6-Phosphogluconic acid

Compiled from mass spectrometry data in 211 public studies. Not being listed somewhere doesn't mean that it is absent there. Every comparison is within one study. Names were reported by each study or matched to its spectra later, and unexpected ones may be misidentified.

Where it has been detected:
liver (Mus musculus)  20 studies
infected red blood cells (Plasmodium falciparum with Homo sapiens)  12 studies
kidney (Mus musculus)  7 studies
liver (Rattus norvegicus)  7 studies
red blood cells (Homo sapiens)  6 studies
liver (Homo sapiens)  5 studies
blood plasma (Homo sapiens)  5 studies
blood plasma (Mus musculus)  5 studies
heart (Mus musculus)  5 studies
bone marrow-derived macrophages (Mus musculus)  5 studies
cultured cells (Saccharomyces cerevisiae)  5 studies
lung (Mus musculus)  4 studies
blood serum (Mus musculus)  4 studies
K562 cells (Homo sapiens)  3 studies
brain (Mus musculus)  3 studies
heart (Rattus norvegicus)  3 studies
skeletal muscle (Bos taurus)  2 studies
larva (Danio rerio)  2 studies
cultured cells (Escherichia coli)  2 studies
stomach cancer cell lines (Homo sapiens)  2 studies
thyroid cancer cells (Homo sapiens)  2 studies
urinary tract cancer cells (Homo sapiens)  2 studies
blood serum (Homo sapiens)  2 studies
A375 cells (Homo sapiens)  2 studies
HEK293 cells (Homo sapiens)  2 studies
MDA-MB-231 cells (Homo sapiens)  2 studies
lung fibroblasts (Mus musculus)  2 studies
RAW264.7 cells (Mus musculus)  2 studies
skeletal muscle (Mus musculus)  2 studies
brown adipose tissue (Mus musculus)  2 studies
colon (Mus musculus)  2 studies
spleen (Mus musculus)  2 studies
cerebral cortex (Mus musculus)  2 studies
retina (Mus musculus)  2 studies
small intestine (Mus musculus)  2 studies
frontal cortex (Mus musculus)  2 studies
gastrocnemius muscle (Mus musculus)  2 studies
hippocampus (Rattus norvegicus)  2 studies
right ventricle (Rattus norvegicus)  2 studies
lung (Rattus norvegicus)  2 studies
cultured cells (Synechococcus elongatus)  2 studies
whole animal (Aphaenogaster picea)  1 study
whole animal (Caenorhabditis elegans)  1 study
L1 larva (Caenorhabditis elegans)  1 study
protonema (Ceratodon purpureus)  1 study
root (Cynodon transvaalensis with Belonolaimus longicaudatus)  1 study
liver (Danio rerio)  1 study
head (Drosophila melanogaster)  1 study
autonomic ganglia cancer cell lines (Homo sapiens)  1 study
biliary tract cancer cell lines (Homo sapiens)  1 study
bone cancer cell lines (Homo sapiens)  1 study
breast cancer cell lines (Homo sapiens)  1 study
central nervous system cancer cell lines (Homo sapiens)  1 study
endometrium cancer cell lines (Homo sapiens)  1 study
haematopoietic and lymphoid cancer cell lines (Homo sapiens)  1 study
kidney cancer cell lines (Homo sapiens)  1 study
large intestine cancer cell lines (Homo sapiens)  1 study
liver cancer cell lines (Homo sapiens)  1 study
lung cancer cell lines (Homo sapiens)  1 study
esophagus cancer cell lines (Homo sapiens)  1 study
ovary cancer cell lines (Homo sapiens)  1 study
pancreas cancer cell lines (Homo sapiens)  1 study
pleura cancer cell lines (Homo sapiens)  1 study
prostate cancer cell lines (Homo sapiens)  1 study
salivary gland cancer cell lines (Homo sapiens)  1 study
skin cancer cell lines (Homo sapiens)  1 study
soft tissue cancer cell lines (Homo sapiens)  1 study
upper aerodigestive tract cancer cell lines (Homo sapiens)  1 study
colon (Homo sapiens)  1 study
SNU-668 cells (Homo sapiens)  1 study
pancreas (Homo sapiens)  1 study
scalp (Homo sapiens)  1 study
glioma cells (Homo sapiens)  1 study
small airway epithelial cells (Homo sapiens)  1 study
small airway epithelial cells (Homo sapiens with Human metapneumovirus)  1 study
small airway epithelial cells (Homo sapiens with Human respiratory syncytial virus)  1 study
lung fibroblasts (Homo sapiens)  1 study
saliva (Homo sapiens)  1 study
prostate (Homo sapiens)  1 study
HT-29 cells (Homo sapiens)  1 study
HepG2 cells (Homo sapiens)  1 study
neuroblastoma cell lines (Homo sapiens)  1 study
osteosarcoma cell lines (Homo sapiens)  1 study
ovarian cancer cell lines (Homo sapiens)  1 study
pancreatic cancer cell lines (Homo sapiens)  1 study
soft tissue sarcoma cells (Homo sapiens)  1 study
upper aerodigestive cancer cells (Homo sapiens)  1 study
HTR-8/SVneo cells (Homo sapiens)  1 study
fibroblasts (Homo sapiens)  1 study
MCF7 cells (Homo sapiens)  1 study
CAR T cells (Homo sapiens)  1 study
HT-1080 cells (Homo sapiens)  1 study
HK-2 cells (Homo sapiens)  1 study
786-O cells (Homo sapiens)  1 study
786-M1A cells (Homo sapiens)  1 study
786-M2A cells (Homo sapiens)  1 study
HOG cells (Homo sapiens)  1 study
neutrophils (Homo sapiens)  1 study
thyroid (Homo sapiens)  1 study
UOK262 cells (Homo sapiens)  1 study
ICC21 cells (Homo sapiens)  1 study
prostate tumor xenograft (Homo sapiens with Mus musculus)  1 study
cerebrospinal fluid (Homo sapiens)  1 study
multiple myeloma cells (Homo sapiens)  1 study
peripheral blood mononuclear cells (Homo sapiens)  1 study
tumor-associated myeloid cells (Homo sapiens)  1 study
xenograft tumor (Homo sapiens with Mus musculus)  1 study
cortical organoids (Homo sapiens)  1 study
primary tumor (Homo sapiens)  1 study
metastatic tumor (Homo sapiens)  1 study
glioblastoma cells (Homo sapiens)  1 study
JHOC-5 cells (Homo sapiens)  1 study
U2OS cells (Homo sapiens)  1 study
lung tumor (Homo sapiens)  1 study
MIA PaCa-2 cells (Homo sapiens)  1 study
red blood cells (Homo sapiens with Plasmodium falciparum)  1 study
blood (Homo sapiens)  1 study
platelets (Homo sapiens)  1 study
A375-VR cells (Homo sapiens)  1 study
SEM cells (Homo sapiens)  1 study
red blood cells (Homo sapiens with Babesia divergens)  1 study
IMR-90 cells (Homo sapiens)  1 study
HEK293T cells (Homo sapiens)  1 study
A-498 cells (Homo sapiens)  1 study
UMRC-2 cells (Homo sapiens)  1 study
UMRC-6 cells (Homo sapiens)  1 study
clear cell renal cell carcinoma (Homo sapiens)  1 study
kidney (Homo sapiens)  1 study
urine (Homo sapiens)  1 study
iPSC-derived forebrain neurons (Homo sapiens)  1 study
PC-3 cells (Homo sapiens)  1 study
pupa (Megachile rotundata)  1 study
fibroblasts (Mus musculus)  1 study
RAW264.7 cells (Mus musculus with murine norovirus 1)  1 study
quadriceps muscle (Mus musculus)  1 study
cecal contents (Mus musculus)  1 study
feces (Mus musculus)  1 study
soft tissue sarcoma (Mus musculus)  1 study
cecal contents (Mus musculus with Anaerostipes sp.)  1 study
cecal contents (Mus musculus with Citrobacter portucalensis)  1 study
blood serum (Mus musculus with Bacteroides thetaiotaomicron)  1 study
blood serum (Mus musculus with Clostridium sporogenes)  1 study
blood serum (Mus musculus with Citrobacter portucalensis)  1 study
podocytes (Mus musculus)  1 study
stress erythroid progenitors (Mus musculus)  1 study
red blood cells (Mus musculus)  1 study
duodenum (Mus musculus)  1 study
skeletal muscle (tibialis anterior) (Mus musculus)  1 study
skeletal muscle (upper arm) (Mus musculus)  1 study
4T1 cells (Mus musculus)  1 study
hematopoietic stem and progenitor cells (Mus musculus)  1 study
kidney epithelial cells (Mus musculus)  1 study
macrophages (Mus musculus)  1 study
tumor-associated myeloid cells (Mus musculus)  1 study
blood CD8+ T cells (Mus musculus)  1 study
choroid plexus (Mus musculus)  1 study
peripheral blood mononuclear cells (Mus musculus)  1 study
dorsal root ganglion (Mus musculus)  1 study
fetal brain (Mus musculus)  1 study
fetal heart (Mus musculus)  1 study
fetal liver (Mus musculus)  1 study
placenta (Mus musculus)  1 study
HY19636 cells (Mus musculus)  1 study
MEL cells (Mus musculus)  1 study
erythroid progenitor cells (Mus musculus)  1 study
embryonic liver (Mus musculus)  1 study
cortex (Mus musculus)  1 study
hippocampus (Mus musculus)  1 study
microglia (Mus musculus)  1 study
extensor digitorum longus muscle (Mus musculus)  1 study
soleus muscle (Mus musculus)  1 study
MPNST cell lines (Mus musculus)  1 study
3T3-L1 cells (Mus musculus)  1 study
astrocytes (Mus musculus)  1 study
bone marrow-derived macrophages (Mus musculus with Mycobacterium tuberculosis)  1 study
CD8+ T cells (Mus musculus)  1 study
skeletal muscle (Oryctolagus cuniculus)  1 study
endothelial cells (Ovis aries)  1 study
cultured cells (Plasmodium falciparum)  1 study
infected red blood cells (Plasmodium falciparum)  1 study
retina (Rattus norvegicus)  1 study
blood serum (Rattus norvegicus)  1 study
esophageal epithelium (Rattus norvegicus)  1 study
gastrocnemius muscle (Rattus norvegicus)  1 study
kidney (Rattus norvegicus)  1 study
brown adipose tissue (Rattus norvegicus)  1 study
white adipose tissue (Rattus norvegicus)  1 study
cerebral cortex (Rattus norvegicus)  1 study
right atrium (Rattus norvegicus)  1 study
adult female worms (Schistosoma mansoni)  1 study
flag leaf (Triticum aestivum)  1 study
cultured cells (Trypanosoma brucei brucei)  1 study
endosperm (Zea mays)  1 study
kernel (Zea mays)  1 study

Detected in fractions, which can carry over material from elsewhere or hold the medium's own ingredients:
cardiac fibroblasts, culture medium (Homo sapiens)  1 study
culture medium (Homo sapiens)  1 study
culture medium (Mus musculus)  1 study
reactor water, culture medium (microbial community)  1 study

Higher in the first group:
MDI differentiation day 2 vs undifferentiated [mouse 3T3-L1 cells]: 2.6x (n=3)
MDI differentiation day 4 vs undifferentiated [mouse 3T3-L1 cells]: 8.9x (n=3)
MDI differentiation day 8 vs undifferentiated [mouse 3T3-L1 cells]: 9.3x (n=3)
day 7 of differentiation vs day 0, control siRNA [mouse 3T3-L1 cells]: 46x (n=3)
dimethyl-α-KG vs none, Idh3b siRNA, day 7 of differentiation [mouse 3T3-L1 cells]: 2x (n=3)
4T1-SkM subline vs parental 4T1 [mouse 4T1 breast cancer cells]: 2.9x (n=3)
vemurafenib-resistant vs parental [human A375 melanoma cells]: 32x (n=4)
BST204 100 mg/kg plus 5-FU vs 5-FU alone, in tumor-bearing mice [blood plasma of BALB/c mice]: 1.9x (n=6)
BST204 200 mg/kg plus 5-FU vs 5-FU alone, in tumor-bearing mice [blood plasma of BALB/c mice]: 1.8x (n=6)
DCBI injury and hemorrhagic shock vs sham, 120 min after end of shock [plasma of male Yorkshire swine]: 6.7x (n=5)
DCBI injury and hemorrhagic shock vs sham, 240 min after end of shock [plasma of male Yorkshire swine]: 2.4x (n=5)
LPS priming and ATP stimulation vs untreated [bone marrow-derived macrophages from mice, cultured with L929-conditioned medium]: 3.9x (n=4)
IL-4 (20 ng/ml, 16 h) vs untreated, in wild-type [bone marrow-derived macrophages from C57BL/6J mice]: 1.9x (n=4)
lupus model vs control mice [bone marrow-derived macrophages from primary mice]: 3.3x (n=5)
galactose vs glucose as sole sugar source [Mycobacterium tuberculosis-infected bone marrow-derived macrophages from C57BL/6 mice, differentiated in culture with M-CSF]: 15x (n=3)
Pgd knockout vs Pgd flox/flox control [activated splenic CD8+ T cells from mice, cultured 24 h with anti-CD3, anti-CD28 and IL-2]: 56x (n=3)
intestinal epithelium-specific TIGAR knockout vs wild type, both with DSS [colon tissue of TIGAR-floxed mice]: 1.7x (n=3)
GSH1 deletion vs wild type [Saccharomyces cerevisiae cells grown in synthetic complete medium]: 2.7x (n=5)
codY mutant vs wild type, 6 h [Staphylococcus aureus UAMS-1 cells grown in TSB with 14 mM glucose]: 3.2x (n=3)
6 h after SAM withdrawal vs 0 h [SAM1 SAM2 double-knockout Saccharomyces cerevisiae cells (CEN.PK)]: 9.6x (n=3)
15 h after SAM withdrawal vs 0 h [SAM1 SAM2 double-knockout Saccharomyces cerevisiae cells (CEN.PK)]: 7.6x (n=3)
SHIN1 (48 h) vs vehicle [lineage-depleted erythroid progenitor cells from E14.5 mouse fetal liver, expanded in culture]: 2.1x (n=3)
CKi (4 h) vs untreated [cultured human glioblastoma cells]: 6.4x (n=3)
CKi (8 h) vs untreated [cultured human glioblastoma cells]: 16x (n=3)
high-sugar diet vs normal diet, both fasted [heads of adult Drosophila melanogaster fed a high-sugar diet vs heads of adult Drosophila melanogaster fed a normal diet]: 2.1x (n=4)
Hsp90alpha knockout vs wild type [human HEK293 cells]: 1.7x (n=3)
atovaquone (10x IC50, 2.5 h) vs no drug [MACS-purified trophozoite-stage Plasmodium falciparum Dd2 infected red blood cells]: 1.8x (n=3)
starvation (4 h) vs feeding (4 h), both empty vector RNAi [L1 larvae of Caenorhabditis elegans]: 19x (n=3)
lactation day 10 vs nulliparous [liver of female rats]: 1.6x (n=5)
4T1 breast cancer (14 days) vs sham, in wild type [liver of adult female BALB/c mice]: 2.1x (n=5)
4T1 breast cancer (14 days) vs sham, in Nnmt knockout [liver of adult female BALB/c mice]: 2.2x (n=5)
Fizz2 vs untreated [human normal lung fibroblasts]: 3.2x (n=5)
bleomycin vs saline, in wild type [mouse lung fibroblasts]: 1.6x (n=5)
adaptation to 25 uM cystine for 4 weeks vs control [human MiaPaCa-2 pancreatic cancer cells]: 2x (n=3)
Pgc1-alpha overexpression vs Tug1 knockdown alone [differentiated mouse podocyte cell line cells]: 7.3x (n=3)
insulin pre-perfusion before ischemia and reperfusion vs ischemia and reperfusion without insulin [right atrial tissue of ex vivo Langendorff-perfused rat hearts]: 18x (n=3)
BST204 100 mg/kg plus 5-FU vs 5-FU alone, in tumor-bearing mice [skeletal muscle of BALB/c mice]: 1.7x (n=6)
BST204 200 mg/kg plus 5-FU vs 5-FU alone, in tumor-bearing mice [skeletal muscle of BALB/c mice]: 1.9x (n=6)
cysteine-rich diet vs purified control diet [small intestine of adult mice]: 2.5x (n=7)
AP20187 24 h vs vehicle, wild-type ATF4 [human U2OS osteosarcoma cells with AP20187-dimerizable PERK]: 2x (n=3)
AP20187 24 h vs vehicle, ATF4 knockout [human U2OS osteosarcoma cells with AP20187-dimerizable PERK]: 1.8x (n=3)

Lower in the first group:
Idh3b siRNA vs control siRNA, day 7 of differentiation [mouse 3T3-L1 cells]: 4.2x (n=3)
ranolazine vs no ranolazine in vemurafenib-resistant cells [human A375 melanoma cells]: 11x (n=4)
5-FU vs untreated, in tumor-bearing mice [blood plasma of BALB/c mice]: 2.6x (n=6)
G6pd knockout vs G6pd control [activated splenic naive CD8+ T cells from male C57BL/6J mice, cultured with anti-CD3, anti-CD28 and IL-2 for 24 h]: 24x (n=3)
24 h fasting vs fed, in neuron-specific Depdc5 knockout mice [cerebral cortex of 6-9 week old mice]: 1.9x (n=10)
MIPS15 (1 µM, 5 h) vs DMSO [cultured bloodstream-form Trypanosoma brucei brucei strain 427 cells]: 2.7x (n=4)
2 h methionine removal vs 0 h (methionine-supplemented) [met6 knockout Saccharomyces cerevisiae CEN.PK cells]: 2x (n=3)
15 h methionine removal vs 0 h (methionine-supplemented) [met6 knockout Saccharomyces cerevisiae CEN.PK cells]: 5.5x (n=3)
SHIN1 plus inosine vs SHIN1 alone (48 h) [lineage-depleted erythroid progenitor cells from E14.5 mouse fetal liver, expanded in culture]: 2.3x (n=3)
high temperature vs control temperature, 10 days [flag leaves of stay-green bread wheat genotype]: 2x (n=6)
ML162 (10 µM, 2 h) vs DMSO [human HT1080 cells]: 1.9x (n=3)
RSL3 (10 µM, 2 h) vs DMSO [human HT1080 cells]: 1.8x (n=3)
infigratinib plus afatinib (24 h) vs DMSO [patient-derived ICC21 intrahepatic cholangiocarcinoma cells]: 3.4x (n=3)
halofuginone (10x IC50, 2.5 h) vs no drug [purified 3D7 Plasmodium falciparum-infected human red blood cells]: 1.8x (n=3)
100 nM folic acid vs 2000 nM folic acid [human K562 cells]: 1.6x (n=3)
SHIN1 (1.25 uM, 48 h) vs vehicle, both in 2000 nM folic acid [human K562 cells]: 3.3x (n=3)
100 nM folic acid for 4 days vs 2,000 nM folic acid [human K562 cells]: 2.4x (n=4)
100 nM folic acid for 8 days vs 2,000 nM folic acid [human K562 cells]: 4.4x (n=3)
100 nM vs 2000 nM folic acid for 6 days, both with vehicle [human K562 cells]: 1.6x (n=4)
Fh1 knockout vs Fh1 floxed, both with Cas9 only [Fh1 floxed mouse kidney epithelial cells expressing Cas9]: 1.7x (n=3)
AICAR (500 nM) vs vehicle, both in 2000 nM folic acid [mouse erythroleukemia (MEL) cells]: 1.6x (n=3)
100 nM folic acid for 8 days vs 2,000 nM folic acid [mouse erythroleukemia (MEL) cells in culture]: 1.9x (n=3)
Babesia divergens infection vs uninfected [human A+ erythrocyte cultures (pellets)]: 2.5x (n=3)
42 days of cold storage vs 1 day [leukodepleted packed red blood cells from healthy adult donors in ACD-A/AS-3 additive solution, cold-stored]: 3x (n=6)
25 min ischemia with 30 min reperfusion vs non-ischemic control [right atrial tissue of ex vivo Langendorff-perfused rat hearts]: 3.2x (n=3)
5-FU vs untreated, in tumor-bearing mice [skeletal muscle of BALB/c mice]: 2.6x (n=6)
Berkeley sickle cell disease model vs wild type [spleen of aged C57BL/6 mice]: 2.1x (n=8)
HbbTh3/+ beta-thalassemia model vs wild type [spleen of aged C57BL/6 mice]: 1.9x (n=9)

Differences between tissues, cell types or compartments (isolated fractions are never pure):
kidney vs liver [Mus musculus]: 4.2x lower (n=3)
liver vs kidney [Mus musculus]: 4.5x higher (n=3)
liver vs pancreas cancer cell lines [Homo sapiens]: 2.2x lower (n=25)